**Homo sapiens THO complex subunit 6 (THOC6) [Q86W42] (entries 1 to 222 of 666)**

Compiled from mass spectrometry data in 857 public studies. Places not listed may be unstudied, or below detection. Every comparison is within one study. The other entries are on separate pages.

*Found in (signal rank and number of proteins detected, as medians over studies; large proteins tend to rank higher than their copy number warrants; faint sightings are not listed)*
• Huh7 cells (Homo sapiens with Poliovirus)  #320 of 1800 (1 study)
• cardiac organoids  #650 of 5000 (2 studies, 620 to 670)
• Huh7 cells (Homo sapiens with Zika virus)  #390 of 1800 (1 study)
• 1321N1 cells  #1100 of 11000 (1 study)
• Huh7 cells (Homo sapiens with Dengue virus)  #520 of 1800 (1 study)
• peripheral blood AML blasts  #920 of 5500 (1 study)
• PSN1 cells  #1200 of 8900 (1 study)
• LGG275 astrocytoma cells  #930 of 5300 (1 study)
• TIG-3 cells  #1100 of 6700 (1 study)
• Flp-In T-REx 293 cells  #1200 of 8300 (1 study)
• CD4+ T cells  #1200 of 7700 (2 studies, 740 to 1600)
• KYSE-270 cells  #1200 of 8300 (1 study)
• Merkel cell carcinoma xenograft tumor (Homo sapiens with Mus musculus)  #1500 of 11000 (1 study)
• HL-60 cells  #1100 of 5700 (3 studies, 980 to 2200)
• mobilized peripheral blood CD34+ cells  #1400 of 8300 (1 study)
• COR-L24 cells  #1500 of 8500 (1 study)
• RD cells  #1500 of 7700 (2 studies)
• leukemic stem/progenitor cells  #1500 of 7800 (1 study)
• embryonic stem cells  #1400 of 7100 (6 studies, 950 to 3000)
• OV231 cells  #1400 of 7200 (1 study)
• peripheral blood leukemia cells  #1300 of 5600 (3 studies, 1100 to 1500)
• acute myeloid leukemia cells  #1100 of 4300 (1 study)
• BT-474 cells  #1600 of 8000 (2 studies, 1400 to 1700)
• lymphoma cell lines  #1700 of 9100 (1 study)
• HEK293T cells (Homo sapiens with Severe acute respiratory syndrome coronavirus 2)  #1300 of 5200 (1 study)
• RH36 cells  #1200 of 4300 (1 study)
• HMy2.C1R cells  #1700 of 7700 (1 study)
• induced pluripotent stem cells  #1600 of 7300 (17 studies, middle half 1300 to 2100)
• 1411H cells  #880 of 2100 (1 study)
• H460 cells  #1600 of 6500 (1 study)
• NCI-H660 cells  #1900 of 9500 (1 study)
• A549 cells (Homo sapiens with Human adenovirus C serotype 5)  #1500 of 5600 (1 study)
• OVCAR-3 cells  #1800 of 8700 (2 studies, 1400 to 2300)
• NCI-H23 cells  #1600 of 6100 (2 studies, 1500 to 1600)
• skeletal muscle myotubes  #1200 of 3600 (1 study)
• GAMG cells  #1700 of 7000 (2 studies, 390 to 3100)
• SW1463 cells  #2000 of 8600 (1 study)
• myotubes  #1500 of 4800 (1 study)
• NCI-H292 cells  #1600 of 6000 (1 study)
• PEO1 cells  #1700 of 6300 (1 study)
• skin tumor  #1700 of 6500 (1 study)
• SU.86.86 cells  #1900 of 7900 (1 study)
• MV4-11 cells  #1700 of 6300 (6 studies, 1100 to 2400)
• A549 cells (Homo sapiens with Influenza A virus)  #1800 of 7100 (4 studies, 1700 to 3000)
• Jurkat cells  #1700 of 6200 (17 studies, middle half 1500 to 1900)
• prostate cancer cells  #2000 of 8400 (2 studies, 1400 to 2500)
• CD4+ CAR-T cells  #1600 of 5100 (1 study)
• A431 cells  #1700 of 6200 (4 studies, 840 to 2200)
• HT-29 cells  #1900 of 7100 (6 studies, 1200 to 4700)
• ventricular zone  #1100 of 2600 (1 study)
• WaGa cells (Homo sapiens with Merkel cell polyomavirus)  #1400 of 4200 (1 study)
• EA.hy926 cells  #2000 of 7900 (2 studies)
• MOLM-13 cells  #1600 of 4800 (4 studies, 1500 to 2600)
• TT cells  #2000 of 8100 (1 study)
• Ewing sarcoma xenograft tumors (Homo sapiens with Mus musculus)  #1700 of 5600 (1 study)
• D283 Med cells  #2200 of 9600 (1 study)
• MO3.13 cells  #1200 of 2600 (2 studies, 980 to 1400)
• T24 cells  #1700 of 5700 (3 studies, 1700 to 3100)
• chronic lymphocytic leukemia cells  #1400 of 3800 (3 studies, 1300 to 2000)
• HBLAK cells  #1100 of 2400 (1 study)
• SCaBER cells  #1700 of 5400 (1 study)
• K562 cells  #1800 of 6100 (21 studies, middle half 1500 to 2100)
• T-REx-293 cells  #2000 of 7100 (2 studies, 1700 to 2300)
• Flp-In 293 cells  #2100 of 7700 (1 study)
• A2780 cells  #1800 of 6100 (4 studies, 1200 to 2300)
• iPSC-derived microglia  #1900 of 6700 (2 studies, 1600 to 2200)
• SCC13 cells  #1600 of 4400 (1 study)
• Huh7 cells  #2000 of 7300 (10 studies, middle half 1500 to 2300)
• DLD-1 cells  #1600 of 4600 (7 studies, 1200 to 3000)
• JeKo-1 cells  #1800 of 5500 (1 study)
• naive pluripotent stem cells  #1600 of 4300 (1 study)
• cortical plate  #1200 of 2600 (1 study)
• OV81.2 cells  #2000 of 7200 (1 study)
• LUHMES cells  #1700 of 4700 (2 studies, 1600 to 1800)
• LM2 cells  #2100 of 7400 (1 study)
• imBMEP-A cells  #1400 of 3500 (1 study)
• TEX cells  #2000 of 6800 (1 study)
• tonsil  #1700 of 5000 (1 study)
• pancreatic cancer cells  #1900 of 6300 (3 studies, 1200 to 2400)
• neural stem cells  #2200 of 8400 (2 studies, 2200 to 2300)
• induced hepatocytes  #1900 of 5900 (1 study)
• HFFF-TERT fibroblasts (Homo sapiens with human cytomegalovirus)  #1900 of 5800 (1 study)
• MKL-1 cells (Homo sapiens with Merkel cell polyomavirus)  #1500 of 3900 (1 study)
• peripheral blood leukocytes  #1600 of 4100 (1 study)
• OECM-1 cells  #2000 of 6700 (1 study)
• Ewing sarcoma cells  #2100 of 7300 (1 study)
• KARPAS-45 cells  #1400 of 3400 (1 study)
• HPAC cells  #1900 of 6100 (1 study)
• memory T cells  #1900 of 5500 (1 study)
• HEK293 cells  #2000 of 6200 (42 studies, middle half 1600 to 2500)
• HT-1080 cells  #2100 of 6600 (4 studies, 1600 to 2500)
• SNU-387 cells  #2000 of 6300 (2 studies, 1400 to 2600)
• AC16 cells (Homo sapiens with Severe acute respiratory syndrome coronavirus 2)  #1700 of 4400 (1 study)
• teratoma  #1500 of 3400 (1 study)
• LS180 cells  #2700 of 11000 (1 study)
• MFM223 and MDA-MB-231 cells  #2200 of 6900 (1 study)
• CD34+ hematopoietic stem/progenitor cells  #2200 of 7000 (1 study)
• C-28/I2 cells  #1600 of 3800 (1 study)
• LNCaP cells  #2000 of 6000 (7 studies, 900 to 3100)
• MEG-01 cells  #2200 of 7300 (2 studies, 2200 to 2300)
• Panc-1 cells  #2100 of 6600 (5 studies, 1300 to 3300)
• AsPC-1 cells  #1900 of 5300 (2 studies, 1800 to 2000)
• PLB-985 cells  #2000 of 5900 (1 study)
• iPSC-derived cardiac cells  #2200 of 6800 (1 study)
• naive T cells  #1900 of 5400 (1 study)
• trophectoderm-like cells  #2400 of 8600 (1 study)
• HSC-6 cells  #1500 of 3200 (1 study)
• OPM-2 cells  #2400 of 8100 (1 study)
• OE33 cells  #1800 of 4600 (2 studies)
• LM3 cells  #1900 of 5300 (1 study)
• colon  #2000 of 5800 (2 studies, 2000 to 2100)
• VCaP cells  #2100 of 6300 (2 studies, 1800 to 2400)
• UM-UC-3 cells  #1700 of 4100 (2 studies, 1200 to 2300)
• Huh7 cells (Homo sapiens with Severe acute respiratory syndrome coronavirus 2)  #2300 of 7600 (1 study)
• SKOV3-IP1 cells  #2100 of 6300 (1 study)
• iPSC-derived endothelial cells  #2200 of 6700 (1 study)
• Ramos cells  #2000 of 5500 (4 studies, 1300 to 3200)
• AML blasts  #2000 of 5800 (2 studies, 1700 to 2400)
• MOLT-4 cells  #2000 of 5600 (2 studies)
• telencephalic organoids  #2100 of 5900 (1 study)
• HK-2 cells  #1800 of 4600 (2 studies, 1300 to 2400)
• iPS cells  #1700 of 3800 (4 studies, 1300 to 2100)
• iPSC-derived podocytes  #1600 of 3400 (1 study)
• HSMM-C3 cells  #1700 of 4100 (1 study)
• hematopoietic stem cells  #1600 of 3500 (1 study)
• A431/CCKBR cells  #1600 of 3500 (1 study)
• CD34+ bone marrow cells  #1700 of 4100 (1 study)
• RC-K8 cells  #2400 of 7800 (1 study)
• MIA PaCa-2 cells  #2100 of 6100 (8 studies, middle half 1500 to 2400)
• SK-N-SH cells  #1600 of 3300 (1 study)
• THP-1 cells  #1900 of 4800 (17 studies, middle half 1700 to 2200)
• CD8+ CAR-T cells  #2200 of 6400 (1 study)
• Huh7 cells (Homo sapiens with MERS coronavirus)  #2300 of 6900 (1 study)
• U2OS cells  #2100 of 5900 (16 studies, middle half 1800 to 2500)
• P12-ICHIKAWA cells  #1600 of 3300 (1 study)
• MelJuSo cells  #2000 of 5000 (2 studies, 1600 to 2300)
• neural progenitor cells  #2400 of 7300 (3 studies, 2100 to 2500)
• colorectal cancer organoids  #2200 of 6300 (2 studies, 1400 to 3000)
• HepAD38 cells  #1800 of 4400 (1 study)
• A549 cells (Homo sapiens with Severe acute respiratory syndrome coronavirus 2)  #1900 of 4500 (3 studies, 1900 to 3400)
• RT-112 cells  #1400 of 2600 (2 studies, 1300 to 1500)
• MCF-7 cells  #2200 of 6400 (19 studies, middle half 2000 to 2600)
• regulatory T cells  #1600 of 3100 (1 study)
• cultured cancer cells  #2600 of 8300 (1 study)
• brain  #2200 of 6300 (1 study)
• NB1 cells  #2600 of 8300 (2 studies, 2000 to 3100)
• RKO cells  #2200 of 5900 (7 studies, 440 to 3300)
• SH-SY5Y cells  #2400 of 7500 (12 studies, middle half 2200 to 2700)
• SUP-T1 cells  #1500 of 2700 (2 studies, 1300 to 1600)
• LP-1 cells  #2500 of 8100 (1 study)
• Huh7 cells (Homo sapiens with SARS coronavirus)  #2300 of 6500 (1 study)
• lentoid bodies  #2600 of 8700 (1 study)
• CCRF-CEM cells  #1700 of 3600 (1 study)
• conventional CD4+ T cells  #1500 of 3000 (1 study)
• HaCaT cells  #2500 of 7500 (4 studies, 1800 to 4000)
• luminal progenitor cells  #2200 of 5800 (1 study)
• RPMI-8226 cells  #2200 of 6200 (2 studies, 2000 to 2500)
• BE(2)-C cells  #2500 of 7400 (1 study)
• Kasumi-1 cells  #1900 of 4500 (3 studies, 1100 to 2600)
• SK-MEL-147 cells  #2600 of 8000 (1 study)
• A549 cells  #2300 of 6500 (23 studies, middle half 2000 to 2800)
• HEK293 Flp-In cells  #2600 of 8400 (1 study)
• HD-MB03 cells  #1900 of 4300 (2 studies, 1600 to 2100)
• Calu-3 cells  #2500 of 7400 (2 studies)
• HEK293T cells  #2100 of 5600 (40 studies, middle half 1600 to 2500)
• SW480 cells  #2400 of 6900 (7 studies, 970 to 3200)
• NCH82 cells  #1500 of 2600 (1 study)
• hESC-derived organoids  #2400 of 7200 (1 study)
• MUTZ-3 cells  #1900 of 4200 (1 study)
• NCI-H1975 cells  #2100 of 5500 (2 studies, 2000 to 2300)
• liver metastasis  #2400 of 7000 (1 study)
• SK-N-SH cells (Homo sapiens with Japanese encephalitis virus)  #1600 of 3200 (1 study)
• HEL92.1.7 cells  #2200 of 5800 (1 study)
• LOUCY cells  #1800 of 3600 (1 study)
• HepG2 cells  #2400 of 6700 (17 studies, middle half 2000 to 2700)
• 293T cells (Homo sapiens with Severe acute respiratory syndrome coronavirus 2)  #2500 of 7600 (1 study)
• HCT-15 cells  #2100 of 5400 (1 study)
• thymus  #1600 of 3100 (1 study)
• triple-negative breast cancer cells  #1400 of 2300 (1 study)
• SK-N-BE(2) cells  #2400 of 6600 (2 studies, 2200 to 2500)
• gastric cancer cell lines  #2500 of 7500 (1 study)
• 293T cells  #2200 of 5400 (2 studies, 1800 to 2500)
• A549 cells (Homo sapiens with Influenza B virus)  #2200 of 5300 (1 study)
• MD55A3 cells  #2600 of 7700 (1 study)
• RCC4 cells  #2400 of 6300 (1 study)
• fibroblasts (Homo sapiens with human cytomegalovirus)  #2400 of 6600 (1 study)
• H441 cells  #2600 of 7700 (2 studies, 2600 to 2700)
• SK-N-SH cells (Homo sapiens with West Nile virus)  #1700 of 3200 (1 study)
• NCI-H929 cells  #2700 of 8500 (1 study)
• HSB-2 cells  #1700 of 3300 (1 study)
• UT-7 cells  #2300 of 5900 (1 study)
• cancer cell lines  #2500 of 6900 (2 studies, 2200 to 2800)
• A673 cells  #2300 of 5900 (2 studies)
• HEL cells  #2200 of 5500 (1 study)
• SW620 cells  #2400 of 6500 (5 studies, 980 to 2800)
• N/TERT-1 keratinocytes  #2500 of 6900 (1 study)
• bone marrow leukemic blasts  #1400 of 2200 (1 study)
• THP-1 macrophages (Homo sapiens with Vaccinia virus)  #2600 of 7200 (1 study)
• KBM-7 cells  #2600 of 7500 (1 study)
• ME-1 cells  #2300 of 5800 (1 study)
• articular chondrocytes  #2600 of 7200 (1 study)
• skin organoid epidermis  #2600 of 7100 (1 study)
• 143B cells  #2000 of 4500 (1 study)
• THP-1 macrophages  #2300 of 5500 (5 studies, 2100 to 2900)
• double-positive cells  #2300 of 5800 (1 study)
• HPB-ALL cells  #1700 of 3200 (1 study)
• SF188 cells  #1600 of 2800 (1 study)
• MCF10A cells  #2600 of 7300 (4 studies, 2500 to 2900)
• ABC-1 cells  #1800 of 3300 (1 study)
• 2102Ep cells  #1700 of 3200 (1 study)
• RD cells (Homo sapiens with Enterovirus A71)  #1600 of 2600 (1 study)
• iPSC-derived macrophages  #2600 of 7200 (2 studies, 1800 to 3400)
• bladder cancer cell lines  #2200 of 4900 (1 study)
• HAP1 cells  #2600 of 7000 (12 studies, middle half 2000 to 2800)
• Calu-3 cells (Homo sapiens with Severe acute respiratory syndrome coronavirus 2)  #2700 of 7400 (4 studies, 2400 to 2800)
• SK-MEL-28 cells  #2600 of 7000 (2 studies, 2200 to 3000)
• A375 cells  #2400 of 6000 (12 studies, middle half 2000 to 2500)
• T cells  #1900 of 3700 (5 studies, 1400 to 2100)
• AC16 cells  #2500 of 6500 (2 studies, 2400 to 2600)
• ovarian clear cell carcinoma cells  #2400 of 6100 (1 study)
• A375R cells  #2400 of 5600 (1 study)
• H4 cells  #2200 of 5100 (1 study)